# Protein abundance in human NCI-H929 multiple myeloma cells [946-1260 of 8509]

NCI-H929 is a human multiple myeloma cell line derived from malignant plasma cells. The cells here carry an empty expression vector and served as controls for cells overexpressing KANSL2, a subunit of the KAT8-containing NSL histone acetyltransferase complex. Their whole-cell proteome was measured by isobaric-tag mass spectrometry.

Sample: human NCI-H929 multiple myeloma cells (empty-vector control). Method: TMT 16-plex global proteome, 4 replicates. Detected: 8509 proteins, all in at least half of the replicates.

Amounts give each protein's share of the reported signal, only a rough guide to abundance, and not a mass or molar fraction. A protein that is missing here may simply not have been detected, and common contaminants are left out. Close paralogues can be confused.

946. USP15 – Ubiquitin carboxyl-terminal hydrolase 15; 0.026%
947. MYL6 – Myosin light polypeptide 6; 0.026%
948. NUP133 – Nuclear pore complex protein Nup133; 0.026%
949. PDE3B – cGMP-inhibited 3',5'-cyclic phosphodiesterase 3B; 0.026%
950. DECR1 – 2,4-dienoyl-CoA reductase [(3E)-enoyl-CoA-producing], mitochondrial; 0.026%
951. INPPL1 – Phosphatidylinositol 3,4,5-trisphosphate 5-phosphatase 2; 0.026%
952. PITPNB – Phosphatidylinositol transfer protein beta isoform; 0.026%
953. ARID1B – AT-rich interactive domain-containing protein 1B; 0.026%
954. RPS6 – Small ribosomal subunit protein eS6; 0.026%
955. RBM15 – RNA-binding protein 15; 0.026%
956. SLC3A2 – Amino acid transporter heavy chain SLC3A2; 0.026%
957. PREP – Prolyl endopeptidase; 0.026%
958. CMPK1 – UMP-CMP kinase; 0.026%
959. USP5 – Ubiquitin carboxyl-terminal hydrolase 5; 0.026%
960. TMEM214 – Transmembrane protein 214; 0.026%
961. HSPE1-MOB4 – 10 kDa heat shock protein, mitochondrial; 0.026%
962. RECQL – ATP-dependent DNA helicase Q1; 0.026%
963. CC2D1A – Coiled-coil and C2 domain-containing protein 1A; 0.026%
964. CD38 – ADP-ribosyl cyclase/cyclic ADP-ribose hydrolase 1; 0.026%
965. SRM – Spermidine synthase; 0.026%
966. KIF4A – Chromosome-associated kinesin KIF4A; 0.026%
967. EIF2S1 – Eukaryotic translation initiation factor 2 subunit 1; 0.026%
968. TGOLN2 – Trans-Golgi network integral membrane protein 2; 0.026%
969. DNAJC7 – DnaJ homolog subfamily C member 7; 0.026%
970. AQR – RNA helicase aquarius; 0.026%
971. H1-4 – Histone H1.4; 0.026%
972. DBI – Acyl-CoA-binding protein; 0.026%
973. FANCI – Fanconi anemia group I protein; 0.026%
974. GBA1 – Lysosomal acid glucosylceramidase; 0.026%
975. NCOR1 – Nuclear receptor corepressor 1; 0.026%
976. SLIRP – SRA stem-loop-interacting RNA-binding protein, mitochondrial; 0.026%
977. TARDBP – TAR DNA-binding protein 43; 0.026%
978. PPP2R5D – Serine/threonine-protein phosphatase 2A 56 kDa regulatory subunit delta isoform; 0.026%
979. NCBP1 – Nuclear cap-binding protein subunit 1; 0.026%
980. RPF2 – Ribosome production factor 2 homolog; 0.026%
981. ELMO1 – Engulfment and cell motility protein 1; 0.026%
982. INTS1 – Integrator complex subunit 1; 0.025%
983. ERLEC1 – Endoplasmic reticulum lectin 1; 0.025%
984. RAPGEF2 – Rap guanine nucleotide exchange factor 2; 0.025%
985. RPLP1 – Large ribosomal subunit protein P1; 0.025%
986. GOLGA2 – Golgin subfamily A member 2; 0.025%
987. LTA4H – Leukotriene A-4 hydrolase; 0.025%
988. MYO1C – Unconventional myosin-Ic; 0.025%
989. TRMT10C – tRNA methyltransferase 10 homolog C; 0.025%
990. SELENOH – Selenoprotein H; 0.025%
991. PUM3 – Pumilio homolog 3; 0.025%
992. IGBP1 – Immunoglobulin-binding protein 1; 0.025%
993. WFS1 – Wolframin; 0.025%
994. RAB1A – Ras-related protein Rab-1A; 0.025%
995. NDUFAF4 – NADH dehydrogenase [ubiquinone] 1 alpha subcomplex assembly factor 4; 0.025%
996. MCM2 – DNA replication licensing factor MCM2; 0.025%
997. KLC1 – Kinesin light chain 1; 0.025%
998. CS – Citrate synthase, mitochondrial; 0.025%
999. OXR1 – Oxidation resistance protein 1; 0.025%
1000. MPST – 3-mercaptopyruvate sulfurtransferase; 0.025%
1001. SPATS2 – Spermatogenesis-associated serine-rich protein 2; 0.025%
1002. PLIN3 – Perilipin-3; 0.025%
1003. COG3 – Conserved oligomeric Golgi complex subunit 3; 0.025%
1004. CALU – Calumenin; 0.025%
1005. PPP3R1 – Calcineurin subunit B type 1; 0.025%
1006. CPSF6 – Cleavage and polyadenylation specificity factor subunit 6; 0.025%
1007. HNRNPLL – Heterogeneous nuclear ribonucleoprotein L-like; 0.025%
1008. HDAC1 – Histone deacetylase 1; 0.025%
1009. KARS1 – Lysine--tRNA ligase; 0.025%
1010. PAK2 – Serine/threonine-protein kinase PAK 2; 0.025%
1011. FHIP2A – FHF complex subunit HOOK interacting protein 2A; 0.025%
1012. UBE2C – Ubiquitin-conjugating enzyme E2 C; 0.025%
1013. CAT – Catalase; 0.025%
1014. RFX5 – DNA-binding protein RFX5; 0.025%
1015. USP16 – Ubiquitin carboxyl-terminal hydrolase 16; 0.025%
1016. ATL3 – Atlastin-3; 0.025%
1017. TEX10 – Testis-expressed protein 10; 0.025%
1018. LNPEP – Leucyl-cystinyl aminopeptidase; 0.025%
1019. LPIN1 – Phosphatidate phosphatase LPIN1; 0.025%
1020. PMPCB – Mitochondrial-processing peptidase subunit beta; 0.025%
1021. NCOR2 – Nuclear receptor corepressor 2; 0.025%
1022. ITGB1 – Integrin beta-1; 0.025%
1023. IK – Protein Red; 0.025%
1024. POLD1 – DNA polymerase delta catalytic subunit; 0.025%
1025. RHOT2 – Mitochondrial Rho GTPase 2; 0.025%
1026. CHAMP1 – Chromosome alignment-maintaining phosphoprotein 1; 0.025%
1027. RAB2A – Ras-related protein Rab-2A; 0.025%
1028. DCAF1 – DDB1- and CUL4-associated factor 1; 0.025%
1029. ALDH9A1 – 4-trimethylaminobutyraldehyde dehydrogenase; 0.025%
1030. SEC23IP – SEC23-interacting protein; 0.025%
1031. PSMA5 – Proteasome subunit alpha type-5; 0.025%
1032. PSMB1 – Proteasome subunit beta type-1; 0.025%
1033. SF3A3 – Splicing factor 3A subunit 3; 0.025%
1034. TOMM40 – Mitochondrial import receptor subunit TOM40 homolog; 0.025%
1035. CSTF3 – Cleavage stimulation factor subunit 3; 0.024%
1036. ITSN2 – Intersectin-2; 0.024%
1037. FRYL – Protein furry homolog-like; 0.024%
1038. RCSD1 – CapZ-interacting protein; 0.024%
1039. OXCT1 – Succinyl-CoA:3-ketoacid coenzyme A transferase 1, mitochondrial; 0.024%
1040. SUGP1 – SURP and G-patch domain-containing protein 1; 0.024%
1041. MSH2 – DNA mismatch repair protein Msh2; 0.024%
1042. ATP2B1 – Plasma membrane calcium-transporting ATPase 1; 0.024%
1043. SEPTIN9 – Septin-9; 0.024%
1044. NOP14 – Nucleolar protein 14; 0.024%
1045. RBM25 – RNA-binding protein 25; 0.024%
1046. PPP3CA – Protein phosphatase 3 catalytic subunit alpha; 0.024%
1047. HMGA1 – High mobility group protein HMG-I/HMG-Y; 0.024%
1048. RPL17 – Large ribosomal subunit protein uL22; 0.024%
1049. INPP4A – Inositol polyphosphate-4-phosphatase type I A; 0.024%
1050. THUMPD1 – THUMP domain-containing protein 1; 0.024%
1051. EIF3J – Eukaryotic translation initiation factor 3 subunit J; 0.024%
1052. INSR – Insulin receptor; 0.024%
1053. INTS3 – Integrator complex subunit 3; 0.024%
1054. ACAD9 – Complex I assembly factor ACAD9, mitochondrial; 0.024%
1055. TCEA1 – Transcription elongation factor A protein 1; 0.024%
1056. GPATCH4 – G patch domain-containing protein 4; 0.024%
1057. RPS9 – Small ribosomal subunit protein uS4; 0.024%
1058. ATXN2 – Ataxin-2; 0.024%
1059. PSMD12 – 26S proteasome non-ATPase regulatory subunit 12; 0.024%
1060. CIC – Protein capicua homolog; 0.024%
1061. ZC3H11A – Zinc finger CCCH domain-containing protein 11A; 0.024%
1062. SEPTIN2 – Septin-2; 0.024%
1063. CPNE3 – Copine-3; 0.024%
1064. MTHFD1L – Monofunctional C1-tetrahydrofolate synthase, mitochondrial; 0.024%
1065. EP400 – E1A-binding protein p400; 0.024%
1066. ACTR2 – Actin-related protein 2; 0.024%
1067. KIF21B – Kinesin-like protein KIF21B; 0.024%
1068. PYCR2 – Pyrroline-5-carboxylate reductase 2; 0.024%
1069. SQOR – Sulfide:quinone oxidoreductase, mitochondrial; 0.024%
1070. ELP1 – Elongator complex protein 1; 0.024%
1071. SNX5 – Sorting nexin-5; 0.024%
1072. G3BP2 – Ras GTPase-activating protein-binding protein 2; 0.024%
1073. BCCIP – BRCA2 and CDKN1A-interacting protein; 0.024%
1074. PRDX3 – Thioredoxin-dependent peroxide reductase, mitochondrial; 0.024%
1075. ERBIN – Erbin; 0.024%
1076. OSBPL8 – Oxysterol-binding protein-related protein 8; 0.024%
1077. EIF3L – Eukaryotic translation initiation factor 3 subunit L; 0.024%
1078. EGLN1 – Egl nine homolog 1; 0.024%
1079. SNRPD2 – Small nuclear ribonucleoprotein Sm D2; 0.024%
1080. MDH1 – Malate dehydrogenase, cytoplasmic; 0.024%
1081. CTNNA1 – Catenin alpha-1; 0.024%
1082. EP300 – Histone acetyltransferase p300; 0.024%
1083. KIF2A – Kinesin-like protein KIF2A; 0.024%
1084. HBS1L – HBS1-like protein; 0.024%
1085. BIN2 – Bridging integrator 2; 0.024%
1086. H0YHG0 – DnaJ homolog subfamily C member 14; 0.024%
1087. TUBB – Tubulin beta chain; 0.024%
1088. ENO2 – Gamma-enolase; 0.024%
1089. WDR33 – pre-mRNA 3' end processing protein WDR33; 0.024%
1090. CAPRIN1 – Caprin-1; 0.024%
1091. DIS3L2 – DIS3-like exonuclease 2; 0.024%
1092. RCC1 – Regulator of chromosome condensation; 0.023%
1093. CTNNBL1 – Beta-catenin-like protein 1; 0.023%
1094. ARSA – Arylsulfatase A; 0.023%
1095. YWHAH – 14-3-3 protein eta; 0.023%
1096. TTC1 – Tetratricopeptide repeat protein 1; 0.023%
1097. WTAP – Pre-mRNA-splicing regulator WTAP; 0.023%
1098. THOP1 – Thimet oligopeptidase; 0.023%
1099. TNPO3 – Transportin-3; 0.023%
1100. ATAD2 – ATPase family AAA domain-containing protein 2; 0.023%
1101. DCTN2 – Dynactin subunit 2; 0.023%
1102. CPSF1 – Cleavage and polyadenylation specificity factor subunit 1; 0.023%
1103. RRP1B – Ribosomal RNA processing protein 1 homolog B; 0.023%
1104. NUCB2 – Nucleobindin-2; 0.023%
1105. PYGB – Glycogen phosphorylase, brain form; 0.023%
1106. RPSA/RPSA2 – Small ribosomal subunit protein uS2; 0.023%
1107. PKN1 – Serine/threonine-protein kinase N1; 0.023%
1108. PTPN6 – Tyrosine-protein phosphatase non-receptor type 6; 0.023%
1109. TAF15 – TATA-binding protein-associated factor 2N; 0.023%
1110. EXOC2 – Exocyst complex component 2; 0.023%
1111. THOC1 – THO complex subunit 1; 0.023%
1112. EIF3E – Eukaryotic translation initiation factor 3 subunit E; 0.023%
1113. UGP2 – UTP--glucose-1-phosphate uridylyltransferase; 0.023%
1114. ASH2L – Set1/Ash2 histone methyltransferase complex subunit ASH2; 0.023%
1115. ERAP2 – Endoplasmic reticulum aminopeptidase 2; 0.023%
1116. ADD3 – Gamma-adducin; 0.023%
1117. GATAD2B – Transcriptional repressor p66-beta; 0.023%
1118. MTR – Methionine synthase; 0.023%
1119. CKAP4 – Cytoskeleton-associated protein 4; 0.023%
1120. VPS35 – Vacuolar protein sorting-associated protein 35; 0.023%
1121. NR3C1 – Glucocorticoid receptor; 0.023%
1122. NDC80 – Kinetochore protein NDC80 homolog; 0.023%
1123. EPB41L2 – Band 4.1-like protein 2; 0.023%
1124. SLC25A5 – ADP/ATP translocase 2; 0.023%
1125. POLR1G – DNA-directed RNA polymerase I subunit RPA34; 0.023%
1126. DEF6 – Differentially expressed in FDCP 6 homolog; 0.023%
1127. PRKAR2A – cAMP-dependent protein kinase type II-alpha regulatory subunit; 0.023%
1128. PCF11 – Pre-mRNA cleavage complex 2 protein Pcf11; 0.023%
1129. GNL2 – Nucleolar GTP-binding protein 2; 0.023%
1130. CTSD – Cathepsin D; 0.023%
1131. LTN1 – E3 ubiquitin-protein ligase listerin; 0.023%
1132. GPRIN3 – G protein-regulated inducer of neurite outgrowth 3; 0.023%
1133. DLD – Dihydrolipoyl dehydrogenase, mitochondrial; 0.023%
1134. CTTN – Src substrate cortactin; 0.023%
1135. FAH – Fumarylacetoacetase; 0.023%
1136. SNAP23 – Synaptosomal-associated protein 23; 0.023%
1137. ACADSB – Short/branched chain specific acyl-CoA dehydrogenase, mitochondrial; 0.023%
1138. CDK1 – Cyclin-dependent kinase 1; 0.023%
1139. ATP6V1A – V-type proton ATPase catalytic subunit A; 0.023%
1140. RAB3GAP1 – Rab3 GTPase-activating protein catalytic subunit; 0.023%
1141. MMS19 – MMS19 nucleotide excision repair protein homolog; 0.023%
1142. SAMM50 – Sorting and assembly machinery component 50 homolog; 0.023%
1143. CARMIL1 – F-actin-uncapping protein LRRC16A; 0.023%
1144. NDUFV3 – NADH dehydrogenase [ubiquinone] flavoprotein 3, mitochondrial; 0.023%
1145. RPS3A – Small ribosomal subunit protein eS1; 0.023%
1146. COMT – Catechol O-methyltransferase; 0.023%
1147. GTF3C4 – General transcription factor 3C polypeptide 4; 0.023%
1148. XIAP – E3 ubiquitin-protein ligase XIAP; 0.023%
1149. TXNRD1 – Thioredoxin reductase 1, cytoplasmic; 0.023%
1150. ASPH – Aspartyl/asparaginyl beta-hydroxylase; 0.023%
1151. ANP32E – Acidic leucine-rich nuclear phosphoprotein 32 family member E; 0.023%
1152. FYCO1 – FYVE and coiled-coil domain-containing protein 1; 0.023%
1153. RRM2 – Ribonucleoside-diphosphate reductase subunit M2; 0.023%
1154. HINT1 – Adenosine 5'-monophosphoramidase HINT1; 0.022%
1155. MAT2A – S-adenosylmethionine synthase isoform type-2; 0.022%
1156. NVL – Nuclear valosin-containing protein-like; 0.022%
1157. HERC1 – Probable E3 ubiquitin-protein ligase HERC1; 0.022%
1158. PML – Protein PML; 0.022%
1159. CACYBP – Calcyclin-binding protein; 0.022%
1160. RBM39 – RNA-binding protein 39; 0.022%
1161. SH3KBP1 – SH3 domain-containing kinase-binding protein 1; 0.022%
1162. VPS28 – Vacuolar protein sorting-associated protein 28 homolog; 0.022%
1163. PSME2 – Proteasome activator complex subunit 2; 0.022%
1164. RCC2 – Protein RCC2; 0.022%
1165. SFXN1 – Sideroflexin-1; 0.022%
1166. RPL6 – Large ribosomal subunit protein eL6; 0.022%
1167. HNRNPF – Heterogeneous nuclear ribonucleoprotein F; 0.022%
1168. SPAG9 – C-Jun-amino-terminal kinase-interacting protein 4; 0.022%
1169. ARID2 – AT-rich interactive domain-containing protein 2; 0.022%
1170. ALDH1B1 – Aldehyde dehydrogenase X, mitochondrial; 0.022%
1171. HECTD1 – E3 ubiquitin-protein ligase HECTD1; 0.022%
1172. ITPR2 – Inositol 1,4,5-trisphosphate-gated calcium channel ITPR2; 0.022%
1173. HDHD5 – Haloacid dehalogenase-like hydrolase domain-containing 5; 0.022%
1174. SRSF4 – Serine/arginine-rich splicing factor 4; 0.022%
1175. NFX1 – Transcriptional repressor NF-X1; 0.022%
1176. ZZEF1 – Zinc finger ZZ-type and EF-hand domain-containing protein 1; 0.022%
1177. HMGN3 – High mobility group nucleosome-binding domain-containing protein 3; 0.022%
1178. STXBP2 – Syntaxin-binding protein 2; 0.022%
1179. SRRM1 – Serine/arginine repetitive matrix protein 1; 0.022%
1180. WDR75 – WD repeat-containing protein 75; 0.022%
1181. IPO11 – Importin-11; 0.022%
1182. SEC13 – Protein SEC13 homolog; 0.022%
1183. GTPBP1 – GTP-binding protein 1; 0.022%
1184. CUL5 – Cullin-5; 0.022%
1185. PHB2 – Prohibitin-2; 0.022%
1186. DRG1 – Developmentally-regulated GTP-binding protein 1; 0.022%
1187. PPP1R10 – Serine/threonine-protein phosphatase 1 regulatory subunit 10; 0.022%
1188. RBM6 – RNA-binding protein 6; 0.022%
1189. PSMB7 – Proteasome subunit beta type-7; 0.022%
1190. SMC6 – Structural maintenance of chromosomes protein 6; 0.022%
1191. MAP2K1 – Dual specificity mitogen-activated protein kinase kinase 1; 0.022%
1192. DCAF8 – DDB1- and CUL4-associated factor 8; 0.022%
1193. UBE3A – Ubiquitin-protein ligase E3A; 0.022%
1194. BRD4 – Bromodomain-containing protein 4; 0.022%
1195. GNE – Bifunctional UDP-N-acetylglucosamine 2-epimerase/N-acetylmannosamine kinase; 0.022%
1196. ATP6V1B2 – V-type proton ATPase subunit B, brain isoform; 0.022%
1197. SNX1 – Sorting nexin-1; 0.022%
1198. CBX3 – Chromobox protein homolog 3; 0.022%
1199. DPP3 – Dipeptidyl peptidase 3; 0.022%
1200. BLMH – Bleomycin hydrolase; 0.022%
1201. UBQLN1 – Ubiquilin-1; 0.022%
1202. GTPBP4 – GTP-binding protein 4; 0.022%
1203. PGM1 – Phosphoglucomutase-1; 0.022%
1204. POFUT1 – GDP-fucose protein O-fucosyltransferase 1; 0.022%
1205. ECH1 – Delta(3,5)-Delta(2,4)-dienoyl-CoA isomerase, mitochondrial; 0.022%
1206. RSF1 – Remodeling and spacing factor 1; 0.022%
1207. ERP44 – Endoplasmic reticulum resident protein 44; 0.022%
1208. RPS26/RPS26P11 – Small ribosomal subunit protein eS26; 0.022%
1209. GYS1 – Glycogen [starch] synthase, muscle; 0.022%
1210. ASCC2 – Activating signal cointegrator 1 complex subunit 2; 0.022%
1211. AIMP1 – Aminoacyl tRNA synthase complex-interacting multifunctional protein 1; 0.022%
1212. EIF2A – Eukaryotic translation initiation factor 2A; 0.022%
1213. HMGCL – Hydroxymethylglutaryl-CoA lyase, mitochondrial; 0.022%
1214. EXOC4 – Exocyst complex component 4; 0.022%
1215. USP48 – Ubiquitin carboxyl-terminal hydrolase 48; 0.022%
1216. PALM2AKAP2 – PALM2-AKAP2 fusion protein; 0.022%
1217. MDP1 – Magnesium-dependent phosphatase 1; 0.022%
1218. BANF1 – Barrier-to-autointegration factor; 0.022%
1219. DHX36 – ATP-dependent DNA/RNA helicase DHX36; 0.022%
1220. WDR44 – WD repeat-containing protein 44; 0.022%
1221. MRTO4 – mRNA turnover protein 4 homolog; 0.022%
1222. UBE2N/UBE2NL – Ubiquitin-conjugating enzyme E2 N; 0.022%
1223. PRRC2B – Protein PRRC2B; 0.022%
1224. ZNF318 – Zinc finger protein 318; 0.022%
1225. NUFIP2 – FMR1-interacting protein NUFIP2; 0.022%
1226. HLA-A – HLA class I histocompatibility antigen, A alpha chain; 0.022%
1227. AFG2A – ATPase family gene 2 protein homolog A; 0.022%
1228. AP2A2 – AP-2 complex subunit alpha-2; 0.022%
1229. CELF2 – CUGBP Elav-like family member 2; 0.022%
1230. SETX – Probable helicase senataxin; 0.022%
1231. LAS1L – Ribosomal biogenesis protein LAS1L; 0.022%
1232. CSTF2 – Cleavage stimulation factor subunit 2; 0.022%
1233. PM20D2 – Xaa-Arg dipeptidase; 0.022%
1234. ITPR3 – Inositol 1,4,5-trisphosphate-gated calcium channel ITPR3; 0.022%
1235. ARFGEF1 – Brefeldin A-inhibited guanine nucleotide-exchange protein 1; 0.022%
1236. PEBP1 – Phosphatidylethanolamine-binding protein 1; 0.022%
1237. PSIP1 – PC4 and SFRS1-interacting protein; 0.022%
1238. PFAS – Phosphoribosylformylglycinamidine synthase; 0.022%
1239. TBL2 – Transducin beta-like protein 2; 0.021%
1240. U2SURP – U2 snRNP-associated SURP motif-containing protein; 0.021%
1241. ITSN1 – Intersectin-1; 0.021%
1242. UBQLN4 – Ubiquilin-4; 0.021%
1243. SNX2 – Sorting nexin-2; 0.021%
1244. KHDRBS1 – KH domain-containing, RNA-binding, signal transduction-associated protein 1; 0.021%
1245. ZC3H4 – Zinc finger CCCH domain-containing protein 4; 0.021%
1246. ZMYM4 – Zinc finger MYM-type protein 4; 0.021%
1247. UBN2 – Ubinuclein-2; 0.021%
1248. CHD8 – Chromodomain-helicase-DNA-binding protein 8; 0.021%
1249. POGZ – Pogo transposable element with ZNF domain; 0.021%
1250. UQCRC2 – Cytochrome b-c1 complex subunit 2, mitochondrial; 0.021%
1251. ARMT1 – Damage-control phosphatase ARMT1; 0.021%
1252. AHSA1 – Activator of 90 kDa heat shock protein ATPase homolog 1; 0.021%
1253. KRR1 – KRR1 small subunit processome component homolog; 0.021%
1254. PLAA – Phospholipase A-2-activating protein; 0.021%
1255. WNK1 – Serine/threonine-protein kinase WNK1; 0.021%
1256. OGT – UDP-N-acetylglucosamine--peptide N-acetylglucosaminyltransferase 110 kDa subunit; 0.021%
1257. DBNL – Drebrin-like protein; 0.021%
1258. AKAP8L – A-kinase anchor protein 8-like; 0.021%
1259. CHD2 – Chromodomain-helicase-DNA-binding protein 2; 0.021%
1260. CEP97 – Centrosomal protein of 97 kDa; 0.021%